S100A8, Protein S100-A8 in Homo sapiens [P05109] (entries 1 to 217 of 651)

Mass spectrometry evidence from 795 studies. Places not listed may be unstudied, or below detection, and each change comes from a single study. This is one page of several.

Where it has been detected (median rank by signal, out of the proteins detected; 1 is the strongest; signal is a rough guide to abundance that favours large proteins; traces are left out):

- vertebra — rank 2 of 5700 (1 study)
- skin organoid epidermis — rank 3 of 7100 (1 study)
- mobilized peripheral blood CD34+ cells — rank 7 of 8300 (1 study)
- pelvis — rank 6 of 5400 (1 study)
- blood neutrophils — rank 5 of 3500 (10 studies, middle half 4 to 8)
- kidney stone — rank 2 of 400 (1 study)
- leukocytes — rank 3 of 880 (1 study)
- uterine fluid — rank 5 of 2400 (1 study)
- head and neck squamous cell carcinoma tumor — rank 10 of 9200 (1 study)
- pelvis bone marrow — rank 8 of 5500 (1 study)
- neutrophils — rank 6 of 2900 (5 studies, 2 to 12)
- monocyte-derived mature dendritic cells — rank 7 of 3900 (1 study)
- buccal epithelial cells — rank 3 of 440 (1 study)
- mature monocyte-derived dendritic cells — rank 9 of 3800 (1 study)
- monocyte-derived mature dendritic cells (Homo sapiens with Human alphaherpesvirus 1) — rank 10 of 3900 (1 study)
- monocyte-derived mature dendritic cells (Homo sapiens with Human alphaherpesvirus 2) — rank 10 of 3900 (1 study)
- mature monocyte-derived dendritic cells (Homo sapiens with human herpesvirus 2) — rank 10 of 3800 (1 study)
- mature monocyte-derived dendritic cells (Homo sapiens with human herpesvirus 1) — rank 10 of 3800 (1 study)
- monocytes (Homo sapiens with Zika virus) — rank 9 of 2800 (1 study)
- gingival crevicular fluid (Homo sapiens with microbial community) — rank 9 of 2500 (1 study)
- vertebral bone — rank 4 of 360 (1 study)
- monocytes — rank 12 of 2900 (4 studies, 2 to 16)
- municipal wastewater influent (microbial community with Homo sapiens) — rank 21 of 9000 (1 study)
- intermediate monocytes — rank 15 of 4100 (1 study)
- organotypic epidermis — rank 20 of 6700 (1 study)
- low-density neutrophils — rank 14 of 3200 (1 study)
- white blood cells — rank 12 of 2100 (2 studies, 8 to 15)
- bone marrow leukemic blasts — rank 12 of 2200 (1 study)
- NB4 cells — rank 16 of 3800 (1 study)
- esophageal epithelium — rank 13 of 2500 (1 study)
- vertebra bone marrow — rank 20 of 5400 (1 study)
- tumor interstitial fluid — rank 12 of 1400 (2 studies, 2 to 22)
- epidermis of skin equivalent — rank 21 of 3700 (1 study)
- vertebral bone marrow — rank 10 of 760 (1 study)
- gingival crevicular fluid — rank 11 of 880 (1 study)
- tear fluid — rank 17 of 2100 (8 studies, middle half 14 to 28)
- tear fluid and conjunctival cells — rank 13 of 1100 (1 study)
- bronchial epithelial cells (Homo sapiens with Severe acute respiratory syndrome-related coronavirus) — rank 30 of 5400 (1 study)
- ocular surface — rank 17 of 1600 (1 study)
- esophagus — rank 22 of 2800 (6 studies, 11 to 77)
- Mono-Mac-6 cells — rank 35 of 6000 (1 study)
- saliva (microbial community with Homo sapiens) — rank 16 of 1200 (2 studies, 11 to 21)
- SKM-1 cells — rank 36 of 6000 (1 study)
- skull bone marrow — rank 32 of 4300 (1 study)
- bronchial epithelial cells (Homo sapiens with Severe acute respiratory syndrome coronavirus 2) — rank 37 of 5400 (1 study)
- monocyte-derived dendritic cells — rank 24 of 2100 (1 study)
- dental plaque (microbial community with Homo sapiens) — rank 26 of 2500 (1 study)
- nasal secretions — rank 20 of 1400 (1 study)
- AML blasts — rank 44 of 5800 (2 studies, 41 to 46)
- lung alveoli — rank 24 of 1700 (1 study)
- leukemic stem/progenitor cells — rank 57 of 7800 (1 study)
- sputum — rank 20 of 960 (5 studies, 2 to 51)
- vagina (microbial community with Homo sapiens) — rank 15 of 520 (1 study)
- gingiva — rank 25 of 1400 (1 study)
- drain fluid — rank 26 of 1500 (1 study)
- endometrial organoids — rank 22 of 1100 (1 study)
- peripheral blood leukemia cells — rank 52 of 5600 (3 studies, 23 to 220)
- oral squamous cell carcinoma — rank 51 of 4600 (1 study)
- MM6 cells — rank 59 of 5900 (1 study)
- peripheral blood AML blasts — rank 59 of 5500 (1 study)
- bone marrow — rank 50 of 3800 (2 studies, 36 to 63)
- liver metastasis — rank 67 of 7000 (1 study)
- surgical drain fluid — rank 33 of 1700 (1 study)
- mural thrombus — rank 34 of 1700 (1 study)
- stratum corneum — rank 36 of 1800 (2 studies, 6 to 65)
- skull — rank 54 of 4200 (2 studies, 18 to 90)
- wound fluid — rank 26 of 750 (1 study)
- mature scar — rank 36 of 1400 (1 study)
- dental calculus (microbial community with Homo sapiens) — rank 9 of 86 (6 studies, 5 to 12)
- limbal epithelial stem cells — rank 70 of 4100 (1 study)
- peripheral blood mononuclear cells — rank 92 of 6100 (4 studies, 9 to 240)
- pancreatic tumor — rank 85 of 5100 (4 studies, 36 to 200)
- bronchoalveolar lavage fluid (Homo sapiens with Severe acute respiratory syndrome coronavirus 2) — rank 33 of 720 (1 study)
- dental calculus — rank 8 of 40 (3 studies, 6 to 8)
- monocyte-derived macrophages — rank 81 of 3400 (11 studies, middle half 39 to 440)
- inner limiting membrane — rank 36 of 670 (1 study)
- cervix — rank 30 of 460 (1 study)
- salivary gland stones — rank 20 of 190 (2 studies, 17 to 22)
- bronchial epithelial cells — rank 98 of 4600 (2 studies, 32 to 160)
- colorectal tumor — rank 98 of 4000 (5 studies, 54 to 270)
- CD34+ hematopoietic stem/progenitor cells — rank 140 of 7000 (1 study)
- saliva — rank 38 of 520 (17 studies, middle half 15 to 72)
- bronchoalveolar lavage fluid — rank 77 of 1800 (5 studies, 18 to 280)
- umbilical cord blood — rank 85 of 2200 (1 study)
- upper respiratory tract swabs (Homo sapiens with Severe acute respiratory syndrome coronavirus 2) — rank 68 of 1200 (1 study)
- melanoma — rank 150 of 6100 (2 studies, 74 to 230)
- intracranial artery — rank 41 of 420 (1 study)
- epiretinal membrane — rank 69 of 1200 (1 study)
- fibroblastic foci — rank 96 of 2000 (2 studies, 48 to 140)
- HGEK-16 gingival keratinocytes (Homo sapiens with Aggregatibacter aphrophilus) — rank 130 of 3300 (1 study)
- stool — rank 45 of 370 (1 study)
- lung — rank 140 of 3200 (10 studies, middle half 86 to 250)
- alveoli — rank 97 of 1400 (1 study)
- intestine — rank 120 of 2200 (1 study)
- urine — rank 79 of 900 (13 studies, middle half 59 to 200)
- feces (microbial community with Homo sapiens) — rank 35 of 180 (3 studies, 4 to 47)
- MCF10A cells — rank 210 of 5600 (9 studies, middle half 53 to 1400)
- sonicate fluid — rank 120 of 1900 (2 studies, 30 to 210)
- HGEK-16 gingival keratinocytes (Homo sapiens with Aggregatibacter actinomycetemcomitans) — rank 160 of 3300 (1 study)
- pancreatic tumor stroma — rank 120 of 1900 (1 study)
- oral squamous cell carcinoma tissue — rank 120 of 1700 (1 study)
- cerebral arteries — rank 59 of 430 (1 study)
- lymph — rank 46 of 250 (1 study)
- pancreatic tumor epithelium — rank 170 of 3200 (1 study)
- lung adenocarcinoma — rank 200 of 4800 (2 studies, 150 to 260)
- amniotic fluid cells — rank 120 of 1800 (3 studies, 9 to 170)
- rectal cancer — rank 190 of 4000 (1 study)
- nasal epithelium ALI culture — rank 200 of 4300 (1 study)
- feces — rank 78 of 610 (1 study)
- nasal epithelium ALI culture (Homo sapiens with Severe acute respiratory syndrome coronavirus 2) — rank 210 of 4300 (1 study)
- gastric tumor stroma — rank 130 of 1500 (1 study)
- skeletal muscle interstitial fluid — rank 64 of 380 (1 study)
- pancreatic stroma — rank 150 of 2000 (1 study)
- brain capillary — rank 65 of 390 (1 study)
- choroid plexus organoids — rank 260 of 6300 (1 study)
- cerebrospinal fluid (Homo sapiens with Streptococcus pneumoniae) — rank 42 of 160 (1 study)
- macrophages — rank 200 of 3600 (2 studies, 40 to 360)
- CD4+CCR6+ T cells — rank 240 of 5000 (1 study)
- HGEK-16 gingival keratinocytes (Homo sapiens with Aggregatibacter aphrophilus with Aggregatibacter actinomycetemcomitans) — rank 200 of 3300 (1 study)
- ovarian tumor — rank 300 of 7300 (3 studies, 260 to 820)
- distal colon — rank 140 of 1600 (1 study)
- type 1 skeletal muscle fibers — rank 160 of 1900 (1 study)
- thrombus — rank 160 of 1800 (2 studies, 18 to 300)
- epithelium overlying fibroblastic foci — rank 190 of 2500 (1 study)
- blood — rank 120 of 950 (3 studies, 61 to 210)
- intervertebral disc (Homo sapiens with Mycobacterium tuberculosis) — rank 140 of 1400 (1 study)
- arterial media — rank 100 of 670 (1 study)
- gastric tumor tissue — rank 150 of 1500 (1 study)
- ileum — rank 240 of 3500 (1 study)
- glomeruli — rank 170 of 1600 (3 studies, 61 to 300)
- exocrine pancreas parenchyma — rank 210 of 2500 (1 study)
- seminal plasma — rank 120 of 780 (1 study)
- small airway — rank 220 of 2600 (1 study)
- decidua — rank 190 of 1900 (1 study)
- circulating osteoprogenitor cells — rank 240 of 2900 (1 study)
- granulosa cells — rank 280 of 4000 (4 studies, 61 to 1100)
- semen — rank 190 of 1800 (1 study)
- epidermis — rank 200 of 1900 (5 studies, 9 to 1400)
- THP-1 macrophages — rank 330 of 4900 (5 studies, 200 to 3400)
- lung tumor — rank 340 of 4700 (5 studies, 99 to 390)
- uterosacral ligament — rank 150 of 870 (1 study)
- dermal interstitial fluid — rank 180 of 1300 (1 study)
- cerebral thrombus — rank 120 of 530 (1 study)
- THP-1 cells — rank 380 of 5500 (12 studies, middle half 180 to 890)
- colon submucosa/wall — rank 280 of 3000 (1 study)
- stool microbiome (microbial community with Homo sapiens) — rank 140 of 720 (1 study)
- brain parenchyma — rank 120 of 570 (1 study)
- sweat — rank 160 of 920 (2 studies, 160 to 170)
- pleura — rank 400 of 5500 (1 study)
- skeletal muscle fibers — rank 250 of 2200 (7 studies, 55 to 630)
- tubulointerstitium — rank 190 of 1300 (1 study)
- carotid artery — rank 190 of 1200 (2 studies, 140 to 240)
- skin dermal-epidermal junction — rank 170 of 920 (1 study)
- skin — rank 230 of 1800 (15 studies, middle half 63 to 820)
- CHP-212 cells — rank 240 of 1900 (1 study)
- exhaled breath condensate — rank 94 of 270 (1 study)
- urinary bladder — rank 320 of 3100 (2 studies, 170 to 470)
- honeycomb cyst airway — rank 340 of 3500 (1 study)
- HGEK-16 gingival keratinocytes — rank 320 of 3100 (1 study)
- acute myeloid leukemia cells — rank 380 of 4300 (1 study)
- lymph node perfusate — rank 220 of 1500 (1 study)
- B cells — rank 300 of 2400 (2 studies, 20 to 580)
- PLB-985 cells — rank 470 of 5900 (1 study)
- peripheral blood leukocytes — rank 400 of 4100 (1 study)
- anus — rank 320 of 2600 (1 study)
- carotid atherosclerotic plaque — rank 360 of 3000 (2 studies, 200 to 500)
- sperm — rank 320 of 2400 (8 studies, middle half 270 to 490)
- subcutaneous adipose tissue — rank 410 of 3900 (3 studies, 350 to 530)
- tonsil — rank 400 of 3600 (2 studies, 56 to 740)
- ovarian carcinoma — rank 450 of 4400 (1 study)
- proximal colon — rank 270 of 1600 (1 study)
- liver — rank 480 of 4800 (18 studies, middle half 340 to 860)
- thyroid — rank 310 of 1900 (2 studies, 240 to 390)
- type 2 skeletal muscle fibers — rank 310 of 1900 (1 study)
- prostate — rank 370 of 2500 (3 studies, 160 to 610)
- lymph node — rank 330 of 2000 (1 study)
- olfactory mucosa — rank 420 of 3300 (1 study)
- visceral adipose tissue — rank 360 of 2400 (2 studies, 200 to 510)
- colon — rank 460 of 3500 (10 studies, middle half 200 to 950)
- hair shaft — rank 160 of 440 (1 study)
- bone marrow plasma cells — rank 550 of 4900 (2 studies, 84 to 1000)
- femoral artery — rank 480 of 3600 (1 study)
- transplanted colon organoids — rank 540 of 4700 (1 study)
- infrarenal aorta — rank 390 of 2300 (1 study)
- exocrine pancreas — rank 620 of 5800 (2 studies, 360 to 880)
- metastatic pancreatic ductal adenocarcinoma tumor — rank 680 of 7000 (1 study)
- red blood cells — rank 180 of 480 (7 studies, 21 to 260)
- bile duct — rank 430 of 2800 (2 studies, 91 to 770)
- iPSC-derived microglia — rank 670 of 6500 (3 studies, 160 to 3200)
- THP-1 cells (Homo sapiens with Semliki Forest virus) — rank 590 of 4900 (1 study)
- soleus muscle — rank 580 of 4700 (2 studies, 530 to 620)
- lens capsule — rank 220 of 680 (2 studies, 63 to 380)
- mammary xenograft tumor (Homo sapiens with Mus musculus) — rank 790 of 8300 (1 study)
- Purkinje cells — rank 510 of 3400 (1 study)
- naive B cells — rank 500 of 3300 (2 studies, 350 to 660)
- myocardium — rank 480 of 2800 (1 study)
- metastatic tumor — rank 410 of 2100 (1 study)
- nasal mucosa — rank 570 of 4000 (1 study)
- exhaled breath condensate (Homo sapiens with Mycobacterium tuberculosis) — rank 150 of 240 (1 study)
- synovial fluid — rank 190 of 400 (2 studies, 170 to 220)
- teratoma — rank 580 of 3400 (1 study)
- heart — rank 540 of 3000 (4 studies, 230 to 1100)
- blood serum — rank 200 of 400 (10 studies, middle half 120 to 250)
- outer annulus fibrosus — rank 400 of 1500 (1 study)
- craniopharyngioma — rank 610 of 3600 (1 study)
- MDA-MB-468 cells — rank 820 of 6200 (4 studies, 150 to 1000)
- glomerulus — rank 420 of 1600 (6 studies, 22 to 740)
- HBEC3-KT cells — rank 740 of 4600 (1 study)
- glioblastoma — rank 710 of 4300 (4 studies, 380 to 4800)
- N/TERT-1 keratinocytes — rank 920 of 6900 (1 study)
- follicular fluid — rank 350 of 980 (1 study)
- colorectal adenoma — rank 800 of 5200 (2 studies, 580 to 1000)
- CD34+ bone marrow cells — rank 710 of 4100 (1 study)
- intervertebral disc — rank 420 of 1400 (1 study)
- gastric tumor tissue immune cells — rank 460 of 1600 (1 study)
- chorionic villus — rank 290 of 680 (1 study)
- ileal surface epithelium — rank 370 of 1100 (1 study)